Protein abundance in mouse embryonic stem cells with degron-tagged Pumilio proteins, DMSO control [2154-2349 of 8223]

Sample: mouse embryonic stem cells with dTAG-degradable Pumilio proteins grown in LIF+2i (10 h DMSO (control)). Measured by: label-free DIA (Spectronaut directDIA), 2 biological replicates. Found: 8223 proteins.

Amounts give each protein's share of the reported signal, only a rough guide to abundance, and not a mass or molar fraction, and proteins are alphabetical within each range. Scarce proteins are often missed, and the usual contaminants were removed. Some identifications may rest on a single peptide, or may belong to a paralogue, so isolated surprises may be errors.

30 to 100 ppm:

Aatf
Abcb7
Abcf3
Acaca
Acy1
Afg3l2
Ahcyl2
Ankrd28
Ap1s1
Apip
Apobec3
Arf5
Arf6
Atad2
Atf1
Atp6v1g1
Aurka
Bcap31
Bcas3
Bcl7b
Bud31
Capg
Ccdc22
Ccs
Cdc23
Cebpzos
Cep55
Champ1
Chchd4
Chchd5
Chlsn
Clasp2
Clpb
Clptm1
Cog6
Commd3
Cpne1
Creld2
Ctsc
Cyb5r1
Dctd
Dhcr24
Dhx36
Diaph1
Dlg1
Dmap1
Dr1
Ehd4
Eif4g3
Emc1
Emc2
Ephx1
Esf1
F11r
Fam98b
Fcsk
Fmr1
Gadd45gip1
Gdf3
Ggct
Ghitm
Gpd1l
Gsk3b
Gstm3
H6pd
Hip1
Hspb8
Impdh1
Ints1
IntS13
Ints2
Ints3
Isy1
Itga5
Kif11
Klhl22
L3mbtl2
Lgmn
Lss
Mcl1
Morf4l1
Mpi
Mpp1
Mpst
Mre11
Mrpl15
Mrpl23
Mrps17
Mrps24
Mrps35
Mt1
Mtarc2
Mtch1
Myo18a
Naa35
Ndufa12
Ndufa6
Ndufb1
Ndufb5
Ndufs4
Nid1
Nipsnap2
Nrf1
Nucb1
Oard1
Orc3
Osgep
P3h1
Pak4
Pcm1
Pde12
Pgp
Phax
Pigs
Plcb3
Plekha2
Plekha7
Plekhf2
Pml
Pola2
Polr1d
Polr2d
Ppcs
Ppic
Ppp1r10
Ppp2cb
Ppp2r5c
Ppp5c
Praf2
Psme4
Psmf1
Pwwp3a
Rab11fip1
Rab35
Rab9a
Rabif
Rfc1
Rnaseh2b
Rnaseh2c
Rpap3
Rpe
Rrp1
Rrp7a
Sdad1
Sec23ip
Setd6
Sfr1
Sfxn1
Sh3bp1
Slc4a7
Slc7a5
Slc7a6os
Smad1
Smarcd3
Smchd1
Sms
Spc24
Spns1
Ssr3
Stk24
Stub1
Stx7
Surf4
Syngr1
Tbc1d13
Tbcc
Tbcd
Tdrd12
Terf1
Thoc3
Tkfc
Tln2
Tm7sf3
Tmem43
Tmtc3
Tmx3
Tonsl
Tp53
Trir
Tuba1c
Ube2v2
Ubl7
Ubqln2
Ubr5
Ufc1
Ufm1
Uhrf1
Ung
Usp28
Utp6
Vamp3
Wasl
Wdr33
Wdr75
Xpo4
Znrd2